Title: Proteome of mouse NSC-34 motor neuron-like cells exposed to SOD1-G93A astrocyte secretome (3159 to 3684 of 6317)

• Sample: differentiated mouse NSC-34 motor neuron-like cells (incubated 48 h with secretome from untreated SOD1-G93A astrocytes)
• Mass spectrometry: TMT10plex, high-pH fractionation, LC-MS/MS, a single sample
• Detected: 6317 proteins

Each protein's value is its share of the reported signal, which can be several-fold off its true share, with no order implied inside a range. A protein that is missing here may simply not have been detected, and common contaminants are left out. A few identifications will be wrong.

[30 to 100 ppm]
symbol,protein_name
Aatf,Protein AATF
Abhd11,sn-1-specific diacylglycerol lipase ABHD11
Abraxas2,BRISC complex subunit Abraxas 2
Acad10,Acyl-CoA dehydrogenase family member 10
Acbd6,Acyl-CoA-binding domain-containing protein 6
ADAM17,Disintegrin and metalloproteinase domain-containing protein 17
ADCK4,AarF domain-containing protein kinase 4
ADSSL1,Adenylosuccinate synthetase isozyme 1
Afap1,Actin filament-associated protein 1
AGA,Aspartylglucosaminidase
AGAP3,"Arf-GAP with GTPase, ANK repeat and PH domain-containing protein 3"
AGFG2,Arf-GAP domain and FG repeat-containing protein 2
AHNAK2,Protein Ahnak2
Akap10,"A-kinase anchor protein 10, mitochondrial"
AKAP11,Protein Akap11
AKAP13,A-kinase anchor protein 13
Akr1e2,"1,5-anhydro-D-fructose reductase"
Alg11,"GDP-Man:Man(3)GlcNAc(2)-PP-Dol alpha-1,2-mannosyltransferase"
Alg12,"Dol-P-Man:Man(7)GlcNAc(2)-PP-Dol alpha-1,6-mannosyltransferase"
Alg3,"Dol-P-Man:Man(5)GlcNAc(2)-PP-Dol alpha-1,3-mannosyltransferase"
Alg9,"Alpha-1,2-mannosyltransferase ALG9"
Alkbh5,RNA demethylase ALKBH5
Als2,Alsin
AMZ2,Archaemetzincin-2
Anapc7,Anaphase-promoting complex subunit 7
ANKRD50,Protein Ankrd50
AOX1,Aldehyde oxidase 1
APOBEC3,DNA dC->dU-editing enzyme APOBEC-3
Arap3,"Arf-GAP with Rho-GAP domain, ANK repeat and PH domain-containing protein 3"
ARHGAP17,Rho GTPase-activating protein 17
ARHGAP21,Rho GTPase-activating protein 21
ARHGEF11,Protein Arhgef11
Arl15,ADP-ribosylation factor-like protein 15
ARL3,ADP-ribosylation factor-like protein 3
Arl8a,ADP-ribosylation factor-like protein 8A
Armt1,Damage-control phosphatase ARMT1
ARPC3,Actin-related protein 2/3 complex subunit 3
ARPC5L,Actin-related protein 2/3 complex subunit 5
Atg13,Autophagy-related protein 13
Atg2b,Autophagy-related protein 2 homolog B
ATHL1,Acid trehalase-like protein 1
Atl1,Atlastin-1
Avil,Advillin
Avl9,Late secretory pathway protein AVL9 homolog
Babam2,BRISC and BRCA1-A complex member 2
BACE2,Beta-secretase 2
Bag2,BAG family molecular chaperone regulator 2
BC035947,BC035947 protein
Bcar1,Breast cancer anti-estrogen resistance protein 1
BCAS3,Bcas3 protein
Bcr,Breakpoint cluster region protein
Bmp1,Bone morphogenetic protein 1
Bop1,Ribosome biogenesis protein BOP1
Brcc3,Lys-63-specific deubiquitinase BRCC36
Btbd9,BTB/POZ domain-containing protein 9
C4b,Complement C4-B
Cacfd1,Calcium channel flower homolog
CADM1,Cell adhesion molecule 1
CAMSAP1,Calmodulin-regulated spectrin-associated protein 1
Capn5,Calpain-5
Capza2,F-actin-capping protein subunit alpha-2
CASC4,Protein CASC4
Cavin2,Caveolae-associated protein 2
Ccdc90b,"Coiled-coil domain-containing protein 90B, mitochondrial"
Cd1d1,Antigen-presenting glycoprotein CD1d1
Cdo1,Cysteine dioxygenase type 1
Cdyl,Chromodomain Y-like protein
Cend1,Cell cycle exit and neuronal differentiation protein 1
Cep55,Centrosomal protein of 55 kDa
CERS2,Ceramide synthase 2
Cetn3,Centrin-3
Cfap298,Cilia- and flagella-associated protein 298
CFAP36,Cilia- and flagella-associated protein 36
Cfap418,Cilia- and flagella-associated protein 418
Chd1,Chromodomain-helicase-DNA-binding protein 1
CHEK1,Serine/threonine-protein kinase Chk1
CHEK2,Serine/threonine-protein kinase Chk2
Chmp3,Charged multivesicular body protein 3
Chsy1,Chondroitin sulfate synthase 1
Ckap2,Cytoskeleton-associated protein 2
CLCN3,Chloride channel protein
CLEC16A,Protein CLEC16A
Cnnm3,Metal transporter CNNM3
Cnot9,CCR4-NOT transcription complex subunit 9
Coasy,Bifunctional coenzyme A synthase
COL6A3,Protein Col6a3
Commd4,COMM domain-containing protein 4
Copz1,Coatomer subunit zeta-1
Cpped1,Serine/threonine-protein phosphatase CPPED1
Cpsf7,Cleavage and polyadenylation specificity factor subunit 7
Crbn,Protein cereblon
Crk,Adapter molecule crk
CRKL,Crk-like protein
Crlf3,Cytokine receptor-like factor 3
Ctdp1,RNA polymerase II subunit A C-terminal domain phosphatase
CUX1,Protein CASP
Cybc1,Cytochrome b-245 chaperone 1
Cyth2,Cytohesin-2
Dcaf11,DDB1- and CUL4-associated factor 11
DCAF5,DDB1- and CUL4-associated factor 5
Dck,Deoxycytidine kinase
Dctn5,Dynactin subunit 5
Ddx3y,ATP-dependent RNA helicase DDX3Y
Degs1,Sphingolipid delta(4)-desaturase DES1
Dgcr8,Microprocessor complex subunit DGCR8
Dhrs13,Dehydrogenase/reductase SDR family member 13
Dhx40,Probable ATP-dependent RNA helicase DHX40
DIAPH3,Protein diaphanous homolog 3
DMXL2,DmX-like protein 2
Dnph1,5-hydroxymethyl-dUMP N-hydrolase
DOCK6,Dedicator of cytokinesis protein 6
DOPEY1,Protein dopey-1
Dpagt1,UDP-N-acetylglucosamine--dolichyl-phosphate N-acetylglucosaminephosphotransferase
Dph1,2-(3-amino-3-carboxypropyl)histidine synthase subunit 1
Dpy19l4,Probable C-mannosyltransferase DPY19L4
Dtd2,D-aminoacyl-tRNA deacylase 2
Dtl,Denticleless protein homolog
Dynll1,"Dynein light chain 1, cytoplasmic"
Dynll2,"Dynein light chain 2, cytoplasmic"
Dynlrb1,Dynein light chain roadblock-type 1
ECSIT,"Evolutionarily conserved-signaling intermediate in Toll pathway, mitochondrial"
Eif1,Eukaryotic translation initiation factor 1
EIF2AK4,eIF-2-alpha kinase GCN2
Eif2b2,Translation initiation factor eIF2B subunit beta
Eif4a2,Eukaryotic initiation factor 4A-II
Elp5,Elongator complex protein 5
ELP6,Elongator complex protein 6
Emc4,ER membrane protein complex subunit 4
Engase,Cytosolic endo-beta-N-acetylglucosaminidase
Entpd3,Ectonucleoside triphosphate diphosphohydrolase 3
Entpd7,Ectonucleoside triphosphate diphosphohydrolase 7
Ep400,E1A-binding protein p400
FABP3,Protein Fabp3-ps1
Fadd,FAS-associated death domain protein
Fads1,Acyl-CoA (8-3)-desaturase
Fads2,Acyl-CoA 6-desaturase
Faf1,FAS-associated factor 1
Fam169a,Soluble lamin-associated protein of 75 kDa
FANCD2,Fanconi anemia group D2 protein homolog
FAT1,Protein Fat1
FBXL18,Protein Fbxl18
FBXO2,F-box only protein 2
Fbxo6,F-box only protein 6
Fcsk,L-fucose kinase
Fdft1,Squalene synthase
Fggy,FGGY carbohydrate kinase domain-containing protein
Fhl3,Four and a half LIM domains protein 3
FLOT2,"Flotillin 2, isoform CRA_a"
Fn3krp,Ketosamine-3-kinase
FNBP4,Formin binding protein 4
Fto,Alpha-ketoglutarate-dependent dioxygenase FTO
Fut8,"Alpha-(1,6)-fucosyltransferase"
Gbe1,"1,4-alpha-glucan-branching enzyme"
Gcsh,"Glycine cleavage system H protein, mitochondrial"
Gdap1,Ganglioside-induced differentiation-associated protein 1
Gfpt2,Glutamine--fructose-6-phosphate aminotransferase [isomerizing] 2
GGPS1,Geranylgeranyl pyrophosphate synthase
Gla,Alpha-galactosidase A
Glrx2,"Glutaredoxin-2, mitochondrial"
Glrx5,"Glutaredoxin-related protein 5, mitochondrial"
Gm20517,Protein Gm20517
Gmppa,Mannose-1-phosphate guanylyltransferase regulatory subunit alpha
Gmppb,Mannose-1-phosphate guanylyltransferase catalytic subunit beta
Gmpr,GMP reductase 1
GNG5,Guanine nucleotide-binding protein subunit gamma
Gnl3l,Guanine nucleotide-binding protein-like 3-like protein
Gnpda2,Glucosamine-6-phosphate deaminase 2
GOLPH3L,Golgi phosphoprotein 3-like
GOPC,Golgi-associated PDZ and coiled-coil motif-containing protein
GORASP2,"Golgi reassembly stacking protein 2, isoform CRA_d"
Gpcpd1,Glycerophosphocholine phosphodiesterase GPCPD1
GPX4,"Phospholipid hydroperoxide glutathione peroxidase, mitochondrial"
Gramd4,GRAM domain-containing protein 4
GRIPAP1,GRIP1-associated protein 1
Gstm4,Glutathione S-transferase Mu 4
Gtf2f1,General transcription factor IIF subunit 1
Hacd2,Very-long-chain (3R)-3-hydroxyacyl-CoA dehydratase 2
Heatr5a,HEAT repeat-containing protein 5A
HEBP1,Heme binding protein 1
Helb,DNA helicase B
Hmga1,High mobility group protein HMG-I/HMG-Y
Hsd17b8,Estradiol 17-beta-dehydrogenase 8
Hsdl2,Hydroxysteroid dehydrogenase-like protein 2
Hspa13,Heat shock 70 kDa protein 13
Ift122,Intraflagellar transport protein 122 homolog
Ift80,Intraflagellar transport protein 80 homolog
IGF1R,Tyrosine-protein kinase receptor
Inpp5a,Inositol polyphosphate-5-phosphatase A
INTS10,Integrator complex subunit 10
IntS13,Integrator complex subunit 13
Ints14,Integrator complex subunit 14
Ints4,Integrator complex subunit 4
Ipo13,Importin-13
Irf3,Interferon regulatory factor 3
Isoc1,Isochorismatase domain-containing protein 1
Itga5,Integrin alpha-5
Itgb5,Integrin beta-5
Itpr3,"Inositol 1,4,5-trisphosphate-gated calcium channel ITPR3"
J3KMQ6,Protein 5730455P16Rik
JMJD6,Bifunctional arginine demethylase and lysyl-hydroxylase JMJD6
JMY,Junction-mediating and -regulatory protein
Kdm3b,Lysine-specific demethylase 3B
Kdm6a,Lysine-specific demethylase 6A
Kif15,Kinesin-like protein KIF15
KIF3B,Kinesin-like protein
Kif3c,Kinesin-like protein KIF3C
Kifap3,Kinesin-associated protein 3
Kras,GTPase KRas
LARP4,La-related protein 4
LCLAT1,Lclat1 protein
Limk2,LIM domain kinase 2
Lin7c,Protein lin-7 homolog C
Lipt1,"Lipoyl amidotransferase LIPT1, mitochondrial"
Lipt2,"Octanoyl-[acyl-carrier-protein]:protein N-octanoyltransferase LIPT2, mitochondrial"
LMOD1,Leiomodin-1
LRCH3,Leucine-rich repeat and calponin homology domain-containing protein 3
Lrrk2,Leucine-rich repeat serine/threonine-protein kinase 2
Lsm14a,Protein LSM14 homolog A
Lsm2,U6 snRNA-associated Sm-like protein LSm2
Lsm3,U6 snRNA-associated Sm-like protein LSm3
Lsm6,U6 snRNA-associated Sm-like protein LSm6
Lsm8,U6 snRNA-associated Sm-like protein LSm8
LYSMD2,LysM and putative peptidoglycan-binding domain-containing protein 2
Lztfl1,Leucine zipper transcription factor-like protein 1
Mab21l2,Protein mab-21-like 2
Maged1,Melanoma-associated antigen D1
Magi1,"Membrane-associated guanylate kinase, WW and PDZ domain-containing protein 1"
MAGI3,"Membrane associated guanylate kinase, WW and PDZ domain containing 3, isoform CRA_a"
Man1a2,"Mannosyl-oligosaccharide 1,2-alpha-mannosidase IB"
Man2a2,Alpha-mannosidase 2x
MAN2C1,Alpha-mannosidase
Map2k7,Dual specificity mitogen-activated protein kinase kinase 7
MAP3K2,Mitogen activated protein kinase kinase kinase 2
Map6,Microtubule-associated protein 6
Map7d1,MAP7 domain-containing protein 1
MAPK10,Mitogen-activated protein kinase
Mapk14,Mitogen-activated protein kinase 14
Mapk9,Mitogen-activated protein kinase 9
MAPRE2,Microtubule-associated protein RP/EB family member 2
MAPRE3,Microtubule-associated protein RP/EB family member 3
MBNL1,Muscleblind-like protein 1
Mboat7,Membrane-bound acylglycerophosphatidylinositol O-acyltransferase MBOAT7
Mcts1,Malignant T-cell-amplified sequence 1
MDC1,Mediator of DNA damage checkpoint protein 1
Med1,Mediator of RNA polymerase II transcription subunit 1
MED16,Mediator of RNA polymerase II transcription subunit 16
Med17,Mediator of RNA polymerase II transcription subunit 17
Med27,Mediator of RNA polymerase II transcription subunit 27
Mettl8,"tRNA N(3)-cytidine methyltransferase METTL8, mitochondrial"
Micu2,"Calcium uptake protein 2, mitochondrial"
Mindy3,Ubiquitin carboxyl-terminal hydrolase MINDY-3
Mios,GATOR2 complex protein MIOS
Mob2,MOB kinase activator 2
MOCS2,Molybdopterin synthase catalytic subunit
Mphosph6,M-phase phosphoprotein 6
Mphosph8,M-phase phosphoprotein 8
Mpv17l2,Mpv17-like protein 2
Mrpl16,Large ribosomal subunit protein uL16m
Mrpl32,Large ribosomal subunit protein bL32m
MRPL43,"39S ribosomal protein L43, mitochondrial"
Mrpl46,Large ribosomal subunit protein mL46
Mrpl49,Large ribosomal subunit protein mL49
Mrps12,Small ribosomal subunit protein uS12m
Mrps16,Small ribosomal subunit protein bS16m
Mrps2,Small ribosomal subunit protein uS2m
Msi1,RNA-binding protein Musashi homolog 1
Mtcl3,Microtubule cross-linking factor 3
Mterf3,"Transcription termination factor 3, mitochondrial"
MTMR1,Myotubularin-related protein 1
Mtmr11,Myotubularin-related protein 11
Mtmr12,Myotubularin-related protein 12
Mtmr6,"Phosphatidylinositol-3,5-bisphosphate 3-phosphatase MTMR6"
Mtmr7,Phosphatidylinositol-3-phosphate phosphatase MTMR7
Mtr,Methionine synthase
Naaa,N-acylethanolamine-hydrolyzing acid amidase
Naga,Alpha-N-acetylgalactosaminidase
NAP1L1,Nucleosome assembly protein 1-like 1
Nceh1,Neutral cholesterol ester hydrolase 1
Nck2,Cytoplasmic protein NCK2
Ndufaf7,"Protein arginine methyltransferase NDUFAF7, mitochondrial"
Ndufs6,"NADH dehydrogenase [ubiquinone] iron-sulfur protein 6, mitochondrial"
Necap2,Adaptin ear-binding coat-associated protein 2
Nemp1,Nuclear envelope integral membrane protein 1
Nf1,Neurofibromin
Nfyc,Nuclear transcription factor Y subunit gamma
Nipbl,Nipped-B-like protein
Nipsnap2,Protein NipSnap homolog 2
Nlrx1,NLR family member X1
Nosip,Nitric oxide synthase-interacting protein
Npc1,NPC intracellular cholesterol transporter 1
Npc2,NPC intracellular cholesterol transporter 2
Nrp2,Neuropilin-2
NSMCE1,"Non-SMC element 1 homolog (S. cerevisiae), isoform CRA_b"
Nt5dc1,5'-nucleotidase domain-containing protein 1
Nubp1,Cytosolic Fe-S cluster assembly factor NUBP1
Nucb2,Nucleobindin-2
NUF2,Kinetochore protein Nuf2
Nup43,Nucleoporin Nup43
OGFOD1,Prolyl 3-hydroxylase OGFOD1
Osbpl6,Oxysterol-binding protein-related protein 6
OSBPL9,Oxysterol-binding protein
Osgep,tRNA N6-adenosine threonylcarbamoyltransferase
OXR1,Oxidation resistance protein 1
Oxsr1,Serine/threonine-protein kinase OSR1
P2RX7,P2X purinoceptor
Palm,Paralemmin-1
PAN3,PAB-dependent poly(A)-specific ribonuclease subunit PAN3
PARG,"Poly (ADP-ribose) glycohydrolase, isoform CRA_c"
Parp9,Protein mono-ADP-ribosyltransferase PARP9
PARVB,Beta-parvin
PCBD2,Pterin-4-alpha-carbinolamine dehydratase 2
PCBP4,Poly(rC)-binding protein 4
Pcif1,mRNA (2'-O-methyladenosine-N(6)-)-methyltransferase
Pcmtd1,Protein-L-isoaspartate O-methyltransferase domain-containing protein 1
PCNT,Pericentrin
Pcyox1l,Prenylcysteine oxidase 1-like
Pdcd4,Programmed cell death protein 4
Pdcd5,Programmed cell death protein 5
Pdia5,Protein disulfide-isomerase A5
PDPK1,3-phosphoinositide-dependent protein kinase 1
Pex5,Peroxisomal targeting signal 1 receptor
Pggt1b,Geranylgeranyl transferase type-1 subunit beta
Pgm2l1,"Glucose 1,6-bisphosphate synthase"
Pgrmc1,Membrane-associated progesterone receptor component 1
PGS1,"CDP-diacylglycerol--glycerol-3-phosphate 3-phosphatidyltransferase, mitochondrial"
PHF10,PHD finger protein 10
PHF3,PHD finger protein 3
Phf6,PHD finger protein 6
PHKA1,"Phosphorylase b kinase regulatory subunit alpha, skeletal muscle isoform"
PI4KB,Phosphatidylinositol 4-kinase beta
Piezo1,Piezo-type mechanosensitive ion channel component 1
PIGS,GPI transamidase component PIG-S
PIGX,Phosphatidylinositol-glycan biosynthesis class X protein
PIK3C3,Phosphatidylinositol 3-kinase
Pik3cb,"Phosphatidylinositol 4,5-bisphosphate 3-kinase catalytic subunit beta isoform"
PIP4K2B,Phosphatidylinositol 5-phosphate 4-kinase type-2 beta
PIP5K1C,Phosphatidylinositol 4-phosphate 5-kinase type-1 gamma
Pithd1,PITH domain-containing protein 1
Pitpnm1,Membrane-associated phosphatidylinositol transfer protein 1
Plgrkt,Plasminogen receptor (KT)
Pmm1,Phosphomannomutase 1
PNPLA6,Neuropathy target esterase
Pold2,DNA polymerase delta subunit 2
Poldip3,Polymerase delta-interacting protein 3
Polr3e,DNA-directed RNA polymerase III subunit RPC5
Ppp2ca,Serine/threonine-protein phosphatase 2A catalytic subunit alpha isoform
Ppp2r5e,Serine/threonine-protein phosphatase 2A 56 kDa regulatory subunit epsilon isoform
Prkci,Protein kinase C iota type
Prorp,Mitochondrial ribonuclease P catalytic subunit
Prorsd1,Prolyl-tRNA synthetase associated domain-containing protein 1
Prpf38a,Pre-mRNA-splicing factor 38A
Ptdss2,Phosphatidylserine synthase 2
Ptges2,Prostaglandin E synthase 2
Ptma,Prothymosin alpha
Ptp4a2,Protein tyrosine phosphatase type IVA 2
Pura,Transcriptional activator protein Pur-alpha
Pxk,PX domain-containing protein kinase-like protein
Rab8b,Ras-related protein Rab-8B
Rabggtb,Geranylgeranyl transferase type-2 subunit beta
Rad1,Cell cycle checkpoint protein RAD1
RAP1B,RAS related protein 1b
Rbm17,Splicing factor 45
Rbm27,RNA-binding protein 27
RBMS1,"RNA-binding motif, single-stranded-interacting protein 1"
RCBTB2,RCC1 and BTB domain-containing protein 2
REL,Proto-oncogene c-Rel
REXO4,RNA exonuclease 4
Rhog,Rho-related GTP-binding protein RhoG
Rif1,Telomere-associated protein RIF1
Rnaseh2a,Ribonuclease H2 subunit A
Rnf123,E3 ubiquitin-protein ligase RNF123
RNF126,E3 ubiquitin-protein ligase RNF126
Rnf14,E3 ubiquitin-protein ligase RNF14
Rnf7l,Protein Gm7075
Rp2,Protein XRP2
Rpa2,Replication protein A 32 kDa subunit
Rpa3,Replication protein A 14 kDa subunit
RPL38,60S ribosomal protein L38
Rrp7a,Ribosomal RNA-processing protein 7 homolog A
Rsbn1,Lysine-specific demethylase 9
Rtf1,RNA polymerase-associated protein RTF1 homolog
Rtf2,Replication termination factor 2
RUFY2,RUN and FYVE domain-containing 2
S2bpcox16,Protein Gm20498
Satb2,DNA-binding protein SATB2
Sbf2,Myotubularin-related protein 13
SCAPER,Protein Scaper
Scrn2,Secernin-2
SDAD1,Protein SDA1 homolog
Sdf2l1,Stromal cell-derived factor 2-like protein 1
SENP7,Sentrin-specific protease 7
SERPINB9,Protein Serpinb9
Sesn2,Sestrin-2
SETDB1,Histone-lysine N-methyltransferase SETDB1
SF3A2,Splicing factor 3A subunit 2
Sgip1,SH3-containing GRB2-like protein 3-interacting protein 1
SH3BP1,SH3 domain-binding protein 1
Sh3glb2,Endophilin-B2
SIRT1,NAD-dependent protein deacetylase sirtuin-1
Slc12a9,Solute carrier family 12 member 9
Slc25a17,Peroxisomal membrane protein PMP34
SLC27A1,Long-chain fatty acid transport protein 1
SLC39A7,Solute carrier family 39
SLC4A4,Anion exchange protein
SLC4A7,Anion exchange protein
Smarcal1,SWI/SNF-related matrix-associated actin-dependent regulator of chromatin subfamily A-like protein 1
Smc6,Structural maintenance of chromosomes protein 6
SMEK1,Serine/threonine-protein phosphatase 4 regulatory subunit 3A
Smg8,Nonsense-mediated mRNA decay factor SMG8
Smn1,Survival motor neuron protein
Smyd2,N-lysine methyltransferase SMYD2
SNRPC,U1 small nuclear ribonucleoprotein C
Snrpd3,Small nuclear ribonucleoprotein Sm D3
Snx17,Sorting nexin-17
SNX8,Sorting nexin-8
SOS2,Son of sevenless homolog 2
Sp3,Transcription factor Sp3
Spag7,Sperm-associated antigen 7
Spg11,Spatacsin
Spryd4,SPRY domain-containing protein 4
Srgap2,SLIT-ROBO Rho GTPase-activating protein 2
SRGAP3,SLIT-ROBO Rho GTPase-activating protein 3
Ssr3,Translocon-associated protein subunit gamma
Stbd1,Starch-binding domain-containing protein 1
Stim2,Stromal interaction molecule 2
Strip1,Striatin-interacting protein 1
Strn,Striatin
Strn4,Striatin-4
Stx18,Syntaxin-18
Stx4,Syntaxin-4
STX6,Syntaxin-6
STX7,Syntaxin 7
Suco,SUN domain-containing ossification factor
Sugp1,SURP and G-patch domain-containing protein 1
Suz12,Polycomb protein Suz12
Syngr1,Synaptogyrin-1
Syngr3,Synaptogyrin-3
Syp,Synaptophysin
Tab1,TGF-beta-activated kinase 1 and MAP3K7-binding protein 1
TACC3,Transforming acidic coiled-coil-containing protein 3
TAF15,Protein Taf15
Taf1c,TATA box-binding protein-associated factor RNA polymerase I subunit C
TAF2,"TAF2 RNA polymerase II, TATA box binding protein (TBP)-associated factor"
Taok1,non-specific serine/threonine protein kinase
Taok3,Serine/threonine-protein kinase TAO3
TAPBP,Tapasin
Tasor,Protein TASOR
Tax1bp1,Tax1-binding protein 1 homolog
Tbc1d23,TBC1 domain family member 23
Tbc1d8b,TBC1 domain family member 8B
Tbck,TBC domain-containing protein kinase-like protein
TDP1,Tyrosyl-DNA phosphodiesterase 1
TDRD7,Tudor domain-containing protein 7
TES,Putative uncharacterized protein Tes
THNSL1,Threonine synthase-like 1
Tial1,Nucleolysin TIAR
Tlcd4,TLC domain-containing protein 4
TMCO1,Transmembrane and coiled-coil domain-containing protein 1
Tmed3,Transmembrane emp24 domain-containing protein 3
Tmem19,Transmembrane protein 19
Tmem245,Transmembrane protein 245
Tmem38b,Trimeric intracellular cation channel type B
Tmem65,Transmembrane protein 65
Tmf1,TATA element modulatory factor
Tmtc4,Protein O-mannosyl-transferase TMTC4
TMX2,Thioredoxin-related transmembrane protein 2
Tnpo2,Transportin-2
Tor1b,Torsin-1B
TRAPPC2,"MCG7556, isoform CRA_c"
TRIM3,Tripartite motif-containing protein 3
TRMT10A,tRNA methyltransferase 10 homolog A
Trmt61a,tRNA (adenine(58)-N(1))-methyltransferase catalytic subunit TRMT61A
Trub1,Pseudouridylate synthase TRUB1
Ttyh3,Protein tweety homolog 3
Tut1,Speckle targeted PIP5K1A-regulated poly(A) polymerase
TWISTNB,DNA-directed RNA polymerase I subunit RPA43
Txndc12,Thioredoxin domain-containing protein 12
Txndc15,Thioredoxin domain-containing protein 15
UBAP2,Ubiquitin-associated protein 2
UBE2C,Ubiquitin-conjugating enzyme E2 C
Ube2g2,Ubiquitin-conjugating enzyme E2 G2
Ube2l3,Ubiquitin-conjugating enzyme E2 L3
Ube2r2,Ubiquitin-conjugating enzyme E2 R2
Ubfd1,Ubiquitin domain-containing protein UBFD1
Ubl5,"Ubiquitin-like 5, isoform CRA_a"
Ubqln1,Ubiquilin-1
UBR7,Putative E3 ubiquitin-protein ligase UBR7
UBXN7,UBX domain-containing protein 7
UCK2,Uridine kinase
Uevld,Ubiquitin-conjugating enzyme E2 variant 3
UPF3B,Protein Upf3b
Uprt,Uracil phosphoribosyltransferase homolog
USP16,Ubiquitin carboxyl-terminal hydrolase 16
USP30,Ubiquitin carboxyl-terminal hydrolase 30
Utp14a,U3 small nucleolar RNA-associated protein 14 homolog A
Vamp3,Vesicle-associated membrane protein 3
Vipas39,Spermatogenesis-defective protein 39 homolog
VMA21,Vacuolar ATPase assembly integral membrane protein Vma21
Vps13b,Intermembrane lipid transfer protein VPS13B
Vps39,Vam6/Vps39-like protein
Vwa3a,von Willebrand factor A domain-containing protein 3A
Wdfy1,WD repeat and FYVE domain-containing protein 1
Wdr35,WD repeat-containing protein 35
WDR45,WD repeat domain phosphoinositide-interacting protein 4
Wdr46,WD repeat-containing protein 46
Wdr55,WD repeat-containing protein 55
Wdr73,Integrator complex assembly factor WDR73
Wipi1,WD repeat domain phosphoinositide-interacting protein 1
WIPI2,WD repeat domain phosphoinositide-interacting protein 2
Xpnpep3,Xaa-Pro aminopeptidase 3
Xrcc4,DNA repair protein XRCC4
YRDC,"YrdC domain-containing protein, mitochondrial"
YTHDF1,"YTH domain family 1, isoform CRA_a"
Ythdf3,YTH domain-containing family protein 3
Zbtb20,Zinc finger and BTB domain-containing protein 20
Zc3h14,Zinc finger CCCH domain-containing protein 14
ZCCHC6,Terminal uridylyltransferase 7
Zcchc9,Zinc finger CCHC domain-containing protein 9
Zdhhc17,Palmitoyltransferase ZDHHC17
Zfp37,Zinc finger protein 37
ZFPL1,Zinc finger protein-like 1
Zfyve16,Zinc finger FYVE domain-containing protein 16
Znf598,E3 ubiquitin-protein ligase ZNF598
Znf740,Zinc finger protein 740
Znf865,Zinc finger protein 865
Zwint,Outer kinetochore KNL1 complex subunit ZWINT